Gallus gallus UTP3 Sas10 domain-containing protein

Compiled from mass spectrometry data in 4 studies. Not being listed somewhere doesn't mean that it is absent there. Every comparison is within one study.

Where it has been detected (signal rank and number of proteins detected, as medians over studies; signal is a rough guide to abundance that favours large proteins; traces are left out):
midbrain  no. 1300 of 5800 (1 study)
DT40 cells  no. 1500 of 4100 (1 study)
chondrogenic micromass culture  no. 3000 of 5900 (1 study)

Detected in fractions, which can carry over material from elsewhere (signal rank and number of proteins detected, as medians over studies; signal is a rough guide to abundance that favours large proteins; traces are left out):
DT40 cells, chromatin  no. 1000 of 4200 (1 study)

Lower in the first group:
day 15 vs day 1 of chondrogenic culture [chondrogenic micromass cultures from chicken embryonic limb bud chondroprogenitor cells]: 2.5-fold (n=3)
day 6 vs day 1 of chondrogenic culture [chondrogenic micromass cultures from chicken embryonic limb bud chondroprogenitor cells]: 3.1-fold (n=3)

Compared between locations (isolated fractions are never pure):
migrasomes (collagen) vs cell body [Gallus gallus embryo cells]: 2-fold lower (n=3)
migrasomes (trypsin) vs cell body [Gallus gallus embryo cells]: 1.4-fold lower (n=2)